# Homo sapiens DKFZp686M0430 – Uncharacterized protein DKFZp686M0430

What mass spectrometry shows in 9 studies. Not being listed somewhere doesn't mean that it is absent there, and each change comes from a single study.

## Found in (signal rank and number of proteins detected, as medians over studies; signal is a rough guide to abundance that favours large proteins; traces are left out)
kidney organoids | #880 of 4200 (1 study)
H1688 cells | #710 of 2200 (1 study)
GAMG cells | #2100 of 7400 (1 study)
coronary artery smooth muscle cells | #2000 of 3600 (2 studies, 1900 to 2100)
PC-3 cells | #3700 of 7500 (2 studies, 3600 to 3700)
A549 cells | #4400 of 8200 (1 study)
HEK293 cells | #5100 of 8200 (1 study)

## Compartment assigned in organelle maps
actin cytoskeleton | HEK293 cells

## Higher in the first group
kidney organoids differentiated from human induced pluripotent stem cells; day 34 vs day 22 of differentiation: 2x (n=3)

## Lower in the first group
human induced pluripotent stem cells undergoing hepatogenic differentiation; day 20 of HC3X differentiation vs day 0 undifferentiated: 5.6x (n=4)

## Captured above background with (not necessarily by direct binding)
streptavidin pull-downs of biotinylated proteins from human HCT116 cells expressing endogenous miniTurbo fusions; TOM20-miniTurbo BioID vs CPT1A-miniTurbo BioID control: 2.4x (n=2)